**Protein content of wild-type mouse kidney (rows 1–252 of 4038)**

Whole kidney was collected from a one-year-old wild-type female mouse as the reference tissue in a comparison with Galnt3-null mice. GalNAc-T3, the product of Galnt3, helps control phosphate balance by O-glycosylating the hormone FGF23, which acts on the kidney. Proteins were measured by trypsin digestion and TMTpro isobaric labelling.

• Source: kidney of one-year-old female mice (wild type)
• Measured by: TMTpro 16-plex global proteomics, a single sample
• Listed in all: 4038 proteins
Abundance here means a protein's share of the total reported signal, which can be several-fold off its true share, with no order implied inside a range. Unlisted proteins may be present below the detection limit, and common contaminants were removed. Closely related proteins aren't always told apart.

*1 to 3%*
Lrp2 (Low-density lipoprotein receptor-related protein 2) [A2ARV4].

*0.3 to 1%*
Aadat (Kynurenine/alpha-aminoadipate aminotransferase, mitochondrial) [Q9WVM8]; Aco2 (Aconitate hydratase, mitochondrial) [Q99KI0]; Acsm2 (Acyl-coenzyme A synthetase ACSM2, mitochondrial) [Q8K0L3]; Actb (Actin, cytoplasmic 1) [P60710]; Akr1a1 (Aldo-keto reductase family 1 member A1) [Q9JII6]; Alb (Albumin) [P07724]; Aldh6a1 (Methylmalonate-semialdehyde/malonate-semialdehyde dehydrogenase [acylating], mitochondrial) [Q9EQ20]; Aldob (Fructose-bisphosphate aldolase B) [Q91Y97]; Ass1 (Argininosuccinate synthase) [P16460]; Atp1a1 (Sodium/potassium-transporting ATPase subunit alpha-1) [Q8VDN2]; Atp5f1a (ATP synthase F(1) complex subunit alpha, mitochondrial) [Q03265]; Atp5f1b (ATP synthase F(1) complex catalytic subunit beta, mitochondrial) [P56480]; Cltc (Clathrin heavy chain 1) [Q68FD5]; Eef1a1 (Elongation factor 1-alpha 1) [P10126]; Ehhadh (Peroxisomal bifunctional enzyme) [Q9DBM2]; Eno1 (Alpha-enolase) [P17182]; Etfa (Electron transfer flavoprotein subunit alpha, mitochondrial) [Q99LC5]; Glud1 (Glutamate dehydrogenase 1, mitochondrial) [P26443]; Hba (Hemoglobin subunit alpha) [P01942]; Hbb-b1 (Hemoglobin subunit beta-1) [P02088].
Hspa9 (Stress-70 protein, mitochondrial) [P38647]; Hspd1 (60 kDa heat shock protein, mitochondrial) [P63038]; Idh1 (Isocitrate dehydrogenase [NADP] cytoplasmic) [O88844]; Ldhb (L-lactate dehydrogenase B chain) [P16125]; Mdh2 (Malate dehydrogenase, mitochondrial) [P08249]; Myh9 (Myosin-9) [Q8VDD5]; Nnt (NAD(P) transhydrogenase, mitochondrial) [Q61941]; Oxct1 (Succinyl-CoA:3-ketoacid coenzyme A transferase 1, mitochondrial) [Q9D0K2]; Pc (Pyruvate carboxylase, mitochondrial) [Q05920]; Prdx5 (Peroxiredoxin-5, mitochondrial) [P99029]; Slc25a5 (ADP/ATP translocase 2) [P51881]; Slc27a2 (Long-chain fatty acid transport protein 2) [O35488]; Sptan1 (Spectrin alpha chain, non-erythrocytic 1) [P16546]; Sptbn1 (Spectrin beta chain, non-erythrocytic 1) [Q62261].

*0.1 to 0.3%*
Aass (Alpha-aminoadipic semialdehyde synthase, mitochondrial) [Q99K67]; Acaa2 (3-ketoacyl-CoA thiolase, mitochondrial) [Q8BWT1]; Acadl (Long-chain specific acyl-CoA dehydrogenase, mitochondrial) [P51174]; Acadm (Medium-chain specific acyl-CoA dehydrogenase, mitochondrial) [P45952]; Acads (Short-chain specific acyl-CoA dehydrogenase, mitochondrial) [Q07417]; Acadvl (Very long-chain specific acyl-CoA dehydrogenase, mitochondrial) [P50544]; Acat1 (Acetyl-CoA acetyltransferase, mitochondrial) [Q8QZT1]; Acly (ATP-citrate synthase) [Q91V92]; Aco1 (Cytoplasmic aconitate hydratase) [P28271]; Acox1 (Peroxisomal acyl-coenzyme A oxidase 1) [Q9R0H0]; Acsl1 (Long-chain-fatty-acid--CoA ligase 1) [P41216]; Actn4 (Alpha-actinin-4) [P57780]; Acy3 (N-acyl-aromatic-L-amino acid amidohydrolase (carboxylate-forming)) [Q91XE4]; Ahcy (Adenosylhomocysteinase) [P50247]; Aifm1 (Apoptosis-inducing factor 1, mitochondrial) [Q9Z0X1].
Akr1c21 (Aldo-keto reductase family 1 member C21) [Q91WR5]; Akr7a2 (Aflatoxin B1 aldehyde reductase member 2) [Q8CG76]; Aldh1l1 (Cytosolic 10-formyltetrahydrofolate dehydrogenase) [Q8R0Y6]; Aldh2 (Aldehyde dehydrogenase, mitochondrial) [P47738]; Aldh4a1 (Delta-1-pyrroline-5-carboxylate dehydrogenase, mitochondrial) [Q8CHT0]; Aldh7a1 (Alpha-aminoadipic semialdehyde dehydrogenase) [Q9DBF1]; Aldh8a1 (2-aminomuconic semialdehyde dehydrogenase) [Q8BH00]; Aldh9a1 (4-trimethylaminobutyraldehyde dehydrogenase) [Q9JLJ2]; Anpep (Aminopeptidase N) [P97449]; Anxa6 (Annexin A6) [P14824]; Atp1b1 (Sodium/potassium-transporting ATPase subunit beta-1) [P14094]; Atp5f1c (ATP synthase F(1) complex subunit gamma, mitochondrial) [Q91VR2]; Atp5pb (ATP synthase peripheral stalk subunit b, mitochondrial) [Q9CQQ7]; Atp5pd (ATP synthase peripheral stalk subunit d, mitochondrial) [Q9DCX2]; Atp5po (ATP synthase peripheral stalk subunit OSCP, mitochondrial) [Q9DB20].
Atp6v1a (V-type proton ATPase catalytic subunit A) [P50516]; Atp6v1b2 (V-type proton ATPase subunit B, brain isoform) [P62814]; Atp6v1e1 (V-type proton ATPase subunit E 1) [P50518]; Bdh1 (D-beta-hydroxybutyrate dehydrogenase, mitochondrial) [Q80XN0]; C3 (Complement C3) [P01027]; Ca2 (Carbonic anhydrase 2) [P00920]; Calb1 (Calbindin) [P12658]; Calr (Calreticulin) [P14211]; Cat (Catalase) [P24270]; Cbr1 (Carbonyl reductase [NADPH] 1) [P48758]; Cndp2 (Cytosolic non-specific dipeptidase) [Q9D1A2]; Cox4i1 (Cytochrome c oxidase subunit 4 isoform 1, mitochondrial) [P19783]; Cox5b (Cytochrome c oxidase subunit 5B, mitochondrial) [P19536]; Cpt2 (Carnitine O-palmitoyltransferase 2, mitochondrial) [P52825]; Cryz (Quinone oxidoreductase) [P47199].
Cs (Citrate synthase, mitochondrial) [Q9CZU6]; Cycs (Cytochrome c, somatic) [P62897]; Dbt (Lipoamide acyltransferase component of branched-chain alpha-keto acid dehydrogenase complex, mitochondrial) [P53395]; Decr1 (2,4-dienoyl-CoA reductase [(3E)-enoyl-CoA-producing], mitochondrial) [Q9CQ62]; Dlat (Dihydrolipoyllysine-residue acetyltransferase component of pyruvate dehydrogenase complex, mitochondrial) [Q8BMF4]; Dld (Dihydrolipoyl dehydrogenase, mitochondrial) [O08749]; Dync1h1 (Cytoplasmic dynein 1 heavy chain 1) [Q9JHU4]; Echs1 (Enoyl-CoA hydratase, mitochondrial) [Q8BH95]; Eef2 (Elongation factor 2) [P58252]; Etfb (Electron transfer flavoprotein subunit beta) [Q9DCW4]; Etfdh (Electron transfer flavoprotein-ubiquinone oxidoreductase, mitochondrial) [Q921G7]; Ezr (Ezrin) [P26040]; Fasn (Fatty acid synthase) [P19096]; Fbp1 (Fructose-1,6-bisphosphatase 1) [Q9QXD6]; Fh (Fumarate hydratase, mitochondrial) [P97807].
Flna (Filamin-A) [Q8BTM8]; Flnb (Filamin-B) [Q80X90]; Gapdh (Glyceraldehyde-3-phosphate dehydrogenase) [P16858]; Gatd3 (Glutamine amidotransferase-like class 1 domain-containing protein 3, mitochondrial) [Q9D172]; Gatm (Glycine amidinotransferase, mitochondrial) [Q9D964]; Gdi2 (Rab GDP dissociation inhibitor beta) [Q61598]; Ggt1 (Glutathione hydrolase 1 proenzyme) [Q60928]; Gk (Glycerol kinase) [Q64516]; Glyat (Glycine N-acyltransferase) [Q91XE0]; Got2 (Aspartate aminotransferase, mitochondrial) [P05202]; Gpd1 (Glycerol-3-phosphate dehydrogenase [NAD(+)], cytoplasmic) [P13707]; Gpi (Glucose-6-phosphate isomerase) [P06745]; Gpx1 (Glutathione peroxidase 1) [P11352]; Gpx3 (Glutathione peroxidase 3) [P46412]; Gsta2 (Glutathione S-transferase A2) [P10648].
Gstm1 (Glutathione S-transferase Mu 1) [P10649]; Gstm2 (Glutathione S-transferase Mu 2) [P15626]; H2bc18 (Histone H2B type 2-B) [Q64525]; Hadh (Hydroxyacyl-coenzyme A dehydrogenase, mitochondrial) [Q61425]; Hadha (Trifunctional enzyme subunit alpha, mitochondrial) [Q8BMS1]; Hadhb (Trifunctional enzyme subunit beta, mitochondrial) [Q99JY0]; Hao2 (2-Hydroxyacid oxidase 2) [Q9NYQ2]; Hgd (Homogentisate 1,2-dioxygenase) [O09173]; Hk1 (Hexokinase-1) [P17710]; Hnrnpa2b1 (Heterogeneous nuclear ribonucleoproteins A2/B1) [O88569]; Hsd17b4 (Peroxisomal multifunctional enzyme type 2) [P51660]; Hsp90aa1 (Heat shock protein HSP 90-alpha) [P07901]; Hsp90ab1 (Heat shock protein HSP 90-beta) [P11499]; Hsp90b1 (Endoplasmin) [P08113]; Hspa4 (Heat shock 70 kDa protein 4) [Q61316].
Hspa5 (Endoplasmic reticulum chaperone BiP) [P20029]; Hspa8 (Heat shock cognate 71 kDa protein) [P63017]; Hspe1 (10 kDa heat shock protein, mitochondrial) [Q64433]; Hspg2 (Basement membrane-specific heparan sulfate proteoglycan core protein) [Q05793]; Idh2 (Isocitrate dehydrogenase [NADP], mitochondrial) [P54071]; Ighm (Immunoglobulin heavy constant mu) [P01872]; Immt (MICOS complex subunit Mic60) [Q8CAQ8]; Isoc2a (Isochorismatase domain-containing protein 2A) [P85094]; Ivd (Isovaleryl-CoA dehydrogenase, mitochondrial) [Q9JHI5]; Keg1 (Glycine N-acyltransferase-like protein Keg1) [Q9DCY0]; Khk (Ketohexokinase) [P97328]; Lap3 (Cytosol aminopeptidase) [Q9CPY7]; Letm1 (Mitochondrial proton/calcium exchanger protein) [Q9Z2I0]; Lrpprc (Leucine-rich PPR motif-containing protein, mitochondrial) [Q6PB66]; Mccc2 (Methylcrotonoyl-CoA carboxylase beta chain, mitochondrial) [Q3ULD5].
Mdh1 (Malate dehydrogenase, cytoplasmic) [P14152]; Mme (Neprilysin) [Q61391]; Msn (Moesin) [P26041]; Mtarc2 (Mitochondrial amidoxime reducing component 2) [Q922Q1]; Mthfd1 (C-1-tetrahydrofolate synthase, cytoplasmic) [Q922D8]; Ncl (Nucleolin) [P09405]; Ndufa10 (NADH dehydrogenase [ubiquinone] 1 alpha subcomplex subunit 10, mitochondrial) [Q99LC3]; Ndufs1 (NADH-ubiquinone oxidoreductase 75 kDa subunit, mitochondrial) [Q91VD9]; Nherf1 (Na(+)/H(+) exchange regulatory cofactor NHE-RF1) [P70441]; Ogdh (2-oxoglutarate dehydrogenase complex component E1) [Q60597]; P4hb (Protein disulfide-isomerase) [P09103]; Pah (Phenylalanine-4-hydroxylase) [P16331]; Pcca (Propionyl-CoA carboxylase alpha chain, mitochondrial) [Q91ZA3]; Pccb (Propionyl-CoA carboxylase beta chain, mitochondrial) [Q99MN9]; Pck1 (Phosphoenolpyruvate carboxykinase, cytosolic [GTP]) [Q9Z2V4].
Pdhb (Pyruvate dehydrogenase E1 component subunit beta, mitochondrial) [Q9D051]; Pdia3 (Protein disulfide-isomerase A3) [P27773]; Pdzk1 (Na(+)/H(+) exchange regulatory cofactor NHE-RF3) [Q9JIL4]; Pgam1 (Phosphoglycerate mutase 1) [Q9DBJ1]; Pgk1 (Phosphoglycerate kinase 1) [P09411]; Pkm (Pyruvate kinase PKM) [P52480]; Plec (Plectin) [Q9QXS1]; Ppia (Peptidyl-prolyl cis-trans isomerase A) [P17742]; Prdx1 (Peroxiredoxin-1) [P35700]; Prdx2 (Peroxiredoxin-2) [Q61171]; Pter (N-acetyltaurine hydrolase) [Q60866]; Pzp (Pregnancy zone protein) [Q61838]; Rab1a (Ras-related protein Rab-1A) [P62821]; Rida (2-iminobutanoate/2-iminopropanoate deaminase) [P52760]; Rrbp1 (Ribosome-binding protein 1) [Q99PL5].
S100g (Protein S100-G) [P97816]; Scp2 (Sterol carrier protein 2) [P32020]; Sdha (Succinate dehydrogenase [ubiquinone] flavoprotein subunit, mitochondrial) [Q8K2B3]; Sdhb (Succinate dehydrogenase [ubiquinone] iron-sulfur subunit, mitochondrial) [Q9CQA3]; Selenbp1 (Methanethiol oxidase) [P17563]; Slc25a3 (Solute carrier family 25 member 3) [Q8VEM8]; Sod1 (Superoxide dismutase [Cu-Zn]) [P08228]; Sod2 (Superoxide dismutase [Mn], mitochondrial) [P09671]; Sord (Sorbitol dehydrogenase) [Q64442]; Spta1 (Spectrin alpha chain, erythrocytic 1) [P08032]; Sptb (Spectrin beta chain, erythrocytic) [P15508]; Sucla2 (Succinate--CoA ligase [ADP-forming] subunit beta, mitochondrial) [Q9Z2I9]; Suclg1 (Succinate--CoA ligase [ADP/GDP-forming] subunit alpha, mitochondrial) [Q9WUM5]; Suclg2 (Succinate--CoA ligase [GDP-forming] subunit beta, mitochondrial) [Q9Z2I8]; Sult1d1 (Sulfotransferase 1 family member D1) [Q3UZZ6].
Tf (Serotransferrin) [Q921I1]; Tkfc (Triokinase/FMN cyclase) [Q8VC30]; Tkt (Transketolase) [P40142]; Tln1 (Talin-1) [P26039]; Tpi1 (Triosephosphate isomerase) [P17751]; Tufm (Elongation factor Tu, mitochondrial) [Q8BFR5]; Uba1 (Ubiquitin-like modifier-activating enzyme 1) [Q02053]; Uqcrc1 (Cytochrome b-c1 complex subunit 1, mitochondrial) [Q9CZ13]; Uqcrc2 (Cytochrome b-c1 complex subunit 2, mitochondrial) [Q9DB77]; Vcl (Vinculin) [Q64727]; Vcp (Transitional endoplasmic reticulum ATPase) [Q01853]; Vdac1 (Non-selective voltage-gated ion channel VDAC1) [Q60932]; Vdac2 (Non-selective voltage-gated ion channel VDAC2) [Q60930]; Vil1 (Villin-1) [Q62468]; Ywhae (14-3-3 protein epsilon) [P62259].
Ywhaz (14-3-3 protein zeta/delta) [P63101].

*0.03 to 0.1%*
Abcd3 (ATP-binding cassette sub-family D member 3) [P55096]; Acaa1a (3-ketoacyl-CoA thiolase A, peroxisomal) [Q921H8]; Acsm1 (Acyl-coenzyme A synthetase ACSM1, mitochondrial) [Q91VA0]; Acss1 (Acetyl-coenzyme A synthetase 2-like, mitochondrial) [Q99NB1]; Akr1b1 (Aldo-keto reductase family 1 member B1) [P45376]; Ap1b1 (AP-1 complex subunit beta-1) [O35643]; Apoa1 (Apolipoprotein A-I) [Q00623]; Atp5pf (ATP synthase peripheral stalk subunit F6, mitochondrial) [P97450]; Atp6v1h (V-type proton ATPase subunit H) [Q8BVE3]; Bphl (Serine hydrolase BPHL) [Q8R164]; Bpnt1 (3'(2'),5'-bisphosphate nucleotidase 1) [Q9Z0S1]; Calm2 (Calmodulin-2) [P0DP27]; Cdh16 (Cadherin-16) [O88338]; Ces1d (Carboxylesterase 1D) [Q8VCT4]; Cryl1 (Lambda-crystallin homolog) [Q99KP3]; Cth (Cystathionine gamma-lyase) [Q8VCN5].
Dbi (Acyl-CoA-binding protein) [P31786]; Dlst (Dihydrolipoyllysine-residue succinyltransferase component of 2-oxoglutarate dehydrogenase complex, mitochondrial) [Q9D2G2]; Ephx2 (Bifunctional epoxide hydrolase 2) [P34914]; Fabp4 (Fatty acid-binding protein, adipocyte) [P04117]; Fah (Fumarylacetoacetase) [P35505]; Gclc (Glutamate--cysteine ligase catalytic subunit) [P97494]; H4c1 (Histone H4) [P62806]; Hnrnpu (Heterogeneous nuclear ribonucleoprotein U) [Q8VEK3]; Idh3a (Isocitrate dehydrogenase [NAD] subunit alpha, mitochondrial) [Q9D6R2]; Iqgap1 (Ras GTPase-activating-like protein IQGAP1) [Q9JKF1]; Lactb2 (Endoribonuclease LACTB2) [Q99KR3]; Lamc1 (Laminin subunit gamma-1) [P02468]; Ldha (L-lactate dehydrogenase A chain) [P06151]; Ldhd (Probable D-lactate dehydrogenase, mitochondrial) [Q7TNG8]; Lmna (Prelamin-A/C) [P48678]; Me1 (NADP-dependent malic enzyme) [P06801].
Myo6 (Unconventional myosin-VI) [Q64331]; Ndufa4 (Cytochrome c oxidase subunit NDUFA4) [Q62425]; Ndufv1 (NADH dehydrogenase [ubiquinone] flavoprotein 1, mitochondrial) [Q91YT0]; Nme1 (Nucleoside diphosphate kinase A) [P15532]; Oat (Ornithine aminotransferase, mitochondrial) [P29758]; Park7 (Parkinson disease protein 7 homolog) [Q99LX0]; Pdha1 (Pyruvate dehydrogenase E1 component subunit alpha, somatic form, mitochondrial) [P35486]; Phb1 (Prohibitin 1) [P67778]; Phb2 (Prohibitin-2) [O35129]; Por (NADPH--cytochrome P450 reductase) [P37040]; Serpina1a (Alpha-1-antitrypsin 1-1) [P07758]; Slc12a1 (Solute carrier family 12 member 1) [P55014]; Slc25a12 (Electrogenic aspartate/glutamate antiporter SLC25A12, mitochondrial) [Q8BH59]; Slc25a13 (Electrogenic aspartate/glutamate antiporter SLC25A13, mitochondrial) [Q9QXX4]; Tagln2 (Transgelin-2) [Q9WVA4]; Tgm2 (Protein-glutamine gamma-glutamyltransferase 2) [P21981].
Ugt1a2 (UDP-glucuronosyltransferase 1-2) [P70691]; Vim (Vimentin) [P20152]; Vwa8 (von Willebrand factor A domain-containing protein 8) [Q8CC88].

Megalin (Lrp2), the endocytic receptor of the proximal tubule brush border, heads the list, together with tubular enzymes such as Aldob, Ehhadh, Slc27a2, Acsm2 and Hao2. Albumin and hemoglobin reflect both blood in the tissue and protein reabsorbed from the filtrate.